## Phospholipid transfer protein (Pltp), Mus musculus

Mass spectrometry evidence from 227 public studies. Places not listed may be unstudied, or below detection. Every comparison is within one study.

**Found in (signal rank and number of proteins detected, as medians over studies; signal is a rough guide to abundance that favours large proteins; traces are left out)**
- cerebrospinal fluid [#62 of 900 (8 studies, middle half 46 to 82)]
- ascites [#100 of 1500 (2 studies, 99 to 100)]
- synovial fluid [#250 of 2000 (1 study)]
- blood plasma [#130 of 450 (18 studies, middle half 110 to 150)]
- amniotic fluid [#140 of 530 (1 study)]
- blood serum [#130 of 350 (7 studies, 97 to 240)]
- gonadal white adipocytes [#790 of 7600 (1 study)]
- afferent mesenteric lymph [#170 of 330 (1 study)]
- bronchoalveolar lavage fluid [#500 of 1900 (2 studies, 280 to 720)]
- peritoneal macrophages [#1000 of 6800 (1 study)]
- efferent mesenteric lymph [#230 of 350 (1 study)]
- aortic arch [#540 of 1700 (1 study)]
- blood plasma (Mus musculus with Candida albicans) [#280 of 450 (1 study)]
- lymph node fibroblastic reticular cells [#720 of 2800 (1 study)]
- cortical thymic epithelial cells [#800 of 2900 (1 study)]
- nucleus pulposus [#970 of 4300 (1 study)]
- subcutaneous adipose tissue [#1300 of 6200 (2 studies, 980 to 1600)]
- bloodstream-form parasites (Trypanosoma brucei brucei with Mus musculus) [#1200 of 5300 (1 study)]
- superior mesenteric artery [#910 of 2400 (1 study)]
- oocytes [#1200 of 3700 (1 study)]
- subcutaneous white adipose tissue [#1600 of 6100 (3 studies, 1000 to 2000)]
- astrocytes [#1800 of 6800 (2 studies, 1400 to 2300)]
- cerebral microvessels [#1100 of 2300 (1 study)]
- blood myeloid cells [#1800 of 6000 (1 study)]
- forebrain [#2000 of 7600 (1 study)]
- visceral adipose tissue [#1800 of 6400 (2 studies, 920 to 2800)]
- epididymal white adipose tissue [#1800 of 6200 (3 studies, 1300 to 1900)]
- brain endothelial cells [#1500 of 4300 (5 studies, 1200 to 2000)]
- preosteoclasts [#2000 of 5600 (1 study)]
- lung [#2000 of 5800 (17 studies, middle half 1500 to 2500)]
- brown adipose tissue [#2100 of 6100 (3 studies, 1800 to 2400)]
- gonadal adipose tissue [#2200 of 6400 (1 study)]
- aorta [#1700 of 3600 (3 studies, 1100 to 2800)]
- cortex [#2300 of 6700 (1 study)]
- sciatic nerve [#2400 of 7000 (3 studies, 2400 to 3300)]
- thoracic aorta [#2700 of 7900 (1 study)]
- tendon [#1900 of 3600 (1 study)]
- bone marrow-derived macrophages [#2400 of 6100 (9 studies, middle half 1600 to 2900)]
- paw skin [#2600 of 6900 (2 studies, 2500 to 2800)]
- thymus [#2900 of 7900 (2 studies, 2700 to 3100)]
- heart left ventricle [#2400 of 5100 (1 study)]
- C2C12 cells [#2800 of 7200 (1 study)]
- dorsal root ganglion [#3300 of 8800 (2 studies, 2100 to 4400)]
- peritoneal exudate cells [#2400 of 4700 (1 study)]
- adipose tissue [#2800 of 6500 (1 study)]
- skin [#2600 of 5400 (2 studies, 1300 to 3900)]
- hippocampus [#3100 of 7300 (5 studies, 2100 to 5200)]
- saliva [#1900 of 2700 (1 study)]
- ovary [#2900 of 5900 (1 study)]
- lung tumor [#2900 of 5500 (1 study)]
- lung fibroblasts [#3300 of 7100 (1 study)]
- cerebral cortex [#3800 of 8600 (1 study)]
- somites [#3700 of 7800 (1 study)]
- striatum [#3000 of 5100 (1 study)]
- small intestine [#3400 of 6900 (1 study)]
- RAW264.7 cells [#3300 of 6200 (1 study)]
- right ventricle [#3000 of 4900 (1 study)]
- midbrain [#3100 of 5100 (1 study)]
- right atrium [#3200 of 5500 (1 study)]
- stomach [#3900 of 7700 (3 studies, 2600 to 3900)]
- skin fibroblasts [#3300 of 5400 (1 study)]
- thalamus [#4300 of 8800 (1 study)]
- liver [#3500 of 6000 (24 studies, middle half 3000 to 3800)]
- posterior presomitic mesoderm [#4000 of 7800 (1 study)]
- spinal cord macrophages [#4200 of 8400 (1 study)]
- CD8+ T cells [#3900 of 7000 (2 studies, 3400 to 4300)]
- anterior presomitic mesoderm [#4100 of 7800 (1 study)]
- embryo head [#4000 of 7400 (1 study)]
- left ventricle [#3400 of 5100 (2 studies, 3100 to 3800)]
- neural retina [#3800 of 6200 (2 studies, 3000 to 4600)]
- retina [#3900 of 6700 (4 studies, 2600 to 4200)]
- pelvis [#3800 of 6100 (1 study)]
- heart [#3700 of 5700 (6 studies, 2300 to 4300)]
- left atrium [#3600 of 5500 (1 study)]
- embryonic stem cells [#4200 of 7200 (3 studies, 3600 to 4900)]
- brain [#4300 of 7400 (11 studies, middle half 3600 to 4800)]
- cerebellum [#4200 of 6900 (3 studies, 3000 to 4200)]
- splenic red pulp macrophages [#4100 of 6400 (1 study)]
- distal colon [#4000 of 6000 (1 study)]
- proximal colon [#4000 of 5900 (1 study)]
- forearm bone [#4100 of 6400 (1 study)]
- CGR8 cells [#4000 of 6000 (1 study)]
- diaphragm [#4200 of 6100 (1 study)]
- hypothalamus [#4200 of 6300 (3 studies, 3500 to 4200)]
- ileum [#4200 of 6100 (1 study)]
- spleen [#5000 of 8300 (3 studies, 4400 to 6000)]
- femur [#4300 of 6200 (1 study)]
- prefrontal cortex [#4300 of 6200 (1 study)]
- colon epithelium (Mus musculus with Citrobacter rodentium) [#4400 of 6300 (1 study)]
- kidney [#4700 of 7000 (4 studies, 3900 to 6000)]
- cortical neurons [#4600 of 6900 (1 study)]
- microglia [#5200 of 8500 (2 studies, 4500 to 5900)]
- intestine [#5100 of 8000 (1 study)]
- large intestine [#5100 of 7300 (1 study)]
- colon [#5600 of 8800 (1 study)]
- mammary xenograft tumor (Homo sapiens with Mus musculus) [#5500 of 8100 (1 study)]

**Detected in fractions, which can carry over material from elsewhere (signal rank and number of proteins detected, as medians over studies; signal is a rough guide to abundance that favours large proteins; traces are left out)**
- blood serum, chylomicrons [#10 of 320 (1 study)]
- blood serum, LDL [#18 of 400 (1 study)]
- blood serum, VLDL [#32 of 960 (1 study)]
- blood serum, HDL [#34 of 610 (1 study)]
- astrocytes, culture medium [#93 of 3400 (1 study)]
- bone marrow-derived macrophages, extracellular vesicles [#53 of 830 (1 study)]
- Renca cells, extracellular vesicles [#58 of 840 (1 study)]
- gonadal white adipocytes, culture medium [#190 of 6900 (1 study)]
- blood serum, depleted of abundant proteins [#66 of 760 (4 studies, 7 to 200)]
- blood plasma, VLDL [#37 of 170 (1 study)]
- blood serum, glycoprotein enrichment [#75 of 600 (1 study)]
- embryonic fibroblasts, culture medium [#120 of 1000 (1 study)]
- bronchoalveolar lavage fluid, extracellular vesicles [#55 of 220 (1 study)]
- MC3T3-E1 osteoblasts, extracellular vesicles [#97 of 650 (1 study)]
- TKE2 cells, extracellular vesicles [#150 of 1200 (1 study)]
- cancer-associated fibroblasts, culture medium [#260 of 3400 (1 study)]
- blood plasma, extracellular vesicles [#170 of 1500 (3 studies, 67 to 460)]
- 9091 pancreatic cancer cells, culture medium [#230 of 2700 (1 study)]
- MC38 cells, culture medium [#270 of 1800 (1 study)]
- Tm1 cells, culture medium [#210 of 940 (1 study)]
- C2C12 myotubes, culture medium [#330 of 1200 (1 study)]
- brain microvessels, microvascular fragments [#1300 of 9100 (1 study)]
- lung, extracellular vesicles [#1100 of 3600 (1 study)]

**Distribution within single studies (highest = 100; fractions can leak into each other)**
- lung 100
- lung 100, subcutaneous white adipose tissue 64, gonadal adipose tissue 52, stomach 25, down to liver 8
- sciatic nerve 100, paw skin 76, dorsal root ganglion 37, dorsal spinal cord 24

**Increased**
- conditioned medium of lethally irradiated mouse 3T3-J2 fibroblast feeder cells | low-quality vs standard-quality feeder layer, medium at 6 h | 3-fold (n=3)
- conditioned medium of lethally irradiated mouse 3T3-J2 fibroblast feeder cells | low-quality vs standard-quality feeder layer, medium at 16 h | 4.5-fold (n=3)
- adipocyte-derived extracellular vesicles from epididymal white adipose tissue of male C57BL/6J mice, isolated by ultracentrifugation | obese vs lean mice, ultracentrifugation-isolated AdEVs | 4.9-fold (n=4)
- aorta arch of adult male Ldlr-/- mice | high-fat diet vs normal chow diet | 5.1-fold (n=5)
- aorta of Ldlr-deficient mice | high-fat diet vs regular chow diet, 3 months | 4.2-fold (n=4)
- aorta of Ldlr-deficient mice | high-fat diet vs regular chow diet, 6 months | 18-fold (n=4)
- primary B cells from mouse lymph nodes, activated in culture | LPS + IL-4 stimulation vs naive | quantified only in LPS + IL-4 (n=3)
- CD19+ B cells sorted from lymph nodes of adult C57BL/6 mice | LPS and IL-4 (24 h) vs naive | quantified only in LPS + IL-4 (n=3)
- membrane fraction of bone marrow cells from INR leukemic mice co-cultured with bone marrow endothelial cells | Compound 27 Elovl1 inhibitor (7 days) vs vehicle | 2.6-fold (n=3)
- interscapular brown adipose tissue of mice | high-fat diet vs normal chow diet | 2.2-fold (n=4)
- conditioned serum-free medium of differentiated C2C12 myotubes | insulin (10 nM, 6 h) vs untreated | 2-fold (n=5)
- mouse CD8 T cells activated and expanded in culture for 8 days | SGC-0946 vs DMSO | 1.9-fold (n=4)
- epididymal visceral white adipose tissue of mice | 8 weeks high-fat diet vs 8 weeks regular chow | 2.6-fold (n=5)
- epididymal visceral white adipose tissue of mice | 4 weeks high-fat diet then 4 weeks chow vs 8 weeks regular chow | 2.6-fold (n=5)
- hippocampus of female mice | Tg-SwDI vs wild type, both placebo treated | 1.7-fold (n=4)
- inguinal white adipose tissue of adult male C57BL/6J mice | high-fat diet-induced obesity vs chow-fed control | 1.7-fold (n=5)
- cultured mouse keratinocytes co-cultured with dermal fibroblasts | Foxn1 overexpression vs GFP control, both in normoxia | 3-fold
- kidney of mice with hepatocyte-specific Uox deletion and control mice | liver-specific Uox knockout vs control | 1.6-fold (n=6)
- liver of male C57BL/6 mice | CCl4 vs olive oil control | 1.5-fold (n=3)
- cytoplasmic fraction of livers from 3-month-old C57BL/6 mice | hepatocyte-specific Atg7 knockout vs control | 3.9-fold
- cytoplasmic fraction of livers from 3-month-old C57BL/6 mice | hepatocyte Atg7 knockout with p62 S351A vs control | 4.7-fold
- cytoplasmic fraction of livers from 3-month-old C57BL/6 mice | hepatocyte Atg7 knockout with p62 T352A vs control | 10-fold
- liver of adult male mice | fast food-mimicking diet vs low-fat diet, both at 22 °C for 24 weeks | 3.4-fold (n=6)
- extracellular vesicles from mouse macrophage cultures | Ba-EVs (periodontitis model) vs control EVs | 1.5-fold (n=3)
- pancreas of mice | cerulein-induced acute pancreatitis vs sham | 2.1-fold (n=6)
- right atrium of male C57BL/6J mice | old (20 months) vs young (3 months) | 1.9-fold (n=5)
- right ventricle of mice | Pkp2 conditional knockout vs control | 1.4-fold (n=5)
- sciatic nerve of C57BL/6J mice | 14-week-old vs 4-week-old females | 1.8-fold (n=3)
- back skin of adult mice | imiquimod with vehicle gel vs vehicle gel only | 1.7-fold (n=6)
- visceral white adipose tissue of adult male C57BL/6 mice | high-fat diet vs control diet | 2.3-fold (n=6)
- visceral white adipose tissue of adult male C57BL/6 mice | high-fat diet in low responders vs control diet | 1.8-fold (n=6)

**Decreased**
- amniotic fluid of mouse fetuses | day 15 vs day 13 | 1.5-fold (n=3)
- amniotic fluid of mouse fetuses | day 17 vs day 15 | 2.9-fold (n=3)
- amniotic fluid of mouse fetuses | day 17 vs day 11 | 3-fold (n=3)
- blood plasma of C57BL/6J wild-type mice | Candida albicans infection vs naive, in wild-type mice | 3.5-fold (n=6)
- blood plasma of 8-week-old C57BL/6J wild-type mice | yeast infection (72 h) vs naive, in wild-type mice | 3.5-fold (n=6)
- TCA/acetone-precipitated serum of adult male DBA/2 mice | malaria-associated ARDS at 7 days post-infection vs uninfected control | 2.5-fold (n=4)
- TCA/acetone-precipitated serum of adult male DBA/2 mice | malaria-associated ARDS at 9 days post-infection vs uninfected control | 1.6-fold (n=4)
- serum of mice | H. pylori gavage (4 weeks) vs water gavage | 1.5-fold (n=6)
- membrane fraction of bone marrow cells from INR leukemic mice cultured ex vivo | methyl beta-cyclodextrin (24 h) vs vehicle | 2-fold (n=3)
- EpCAM+ colonic epithelial cells sorted from distal colon of C57BL/6 mice | wild-type C. rodentium-attached cells (6 dpi) vs uninfected | 1.7-fold (n=3)
- EpCAM+ colonic epithelial cells sorted from distal colon of C57BL/6 mice | CRM12 C. rodentium-attached cells (6 dpi) vs uninfected | 1.7-fold (n=3)
- distal colon of mice | treated vs untreated | 2-fold (n=8)
- medium conditioned for 24 h by gonadal white adipose tissue adipocytes from high-fat-diet-fed mice | medium from Atg7 knockout adipocytes vs medium from wild type adipocytes, both on high-fat diet | 2.2-fold (n=4)
- hearts of mice | AAV wild-type Rbm20 vs PBS, in wild-type mice | 1.4-fold (n=4)
- ileum of mice | treated vs untreated | 1.6-fold (n=8)
- intestinal epithelial cells isolated from the colon of mice | wild-type Citrobacter rodentium infection vs uninfected | 1.4-fold (n=2)
- liver of male C57BL/6J mice | cold (5 °C) vs thermoneutral (30 °C), 3 weeks | 2-fold (n=8)
- lung tissue of mice | bleomycin vs saline, in Vcan heterozygous mice | 2-fold (n=3)
- quiescent primary lung fibroblasts from mice, grown to confluence in culture | 32 °C vs 37 °C, both in 350 mOsm/l medium | 1.3-fold (n=2)
- mouse macrophages in culture | Neisseria OMVs (50 µg/mL, 24 h) vs PBS | 3.5-fold (n=3)
- proximal colon of mice | treated vs untreated | 1.7-fold (n=8)
- superior mesenteric artery of 14-week-old mice | smooth muscle-specific LRP1 knockout vs wild type | 2.1-fold (n=4)

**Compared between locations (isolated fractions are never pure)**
- Mus musculus | brain capillary fraction vs whole brain lysate | 5.5-fold higher (n=4)
- Mus musculus | isolated brain endothelial cells vs full brain tissue | 12-fold higher (n=4)
- Mus musculus | cTECs vs mTECs | 1.7-fold higher (n=3)
- Mus musculus | kidney vs brain | 1.4-fold lower (n=2)
- Mus musculus | lung vs kidney | quantified only in lung (n=3)
- Mus musculus nuclear extract | lung vs liver, ZT10 | 5.1-fold higher (n=3)
- Mus musculus | pDC vs cDC1 | quantified only in pDC (n=4)
- Mus musculus | pDC vs cDC2 | 22-fold higher (n=4)
- heart tissue of mice | right atrium vs right ventricle | 2.6-fold higher (n=3)
- soleus muscle of mice, dissected into parts | tendon vs muscle-tendon junction | 7.8-fold higher (n=4)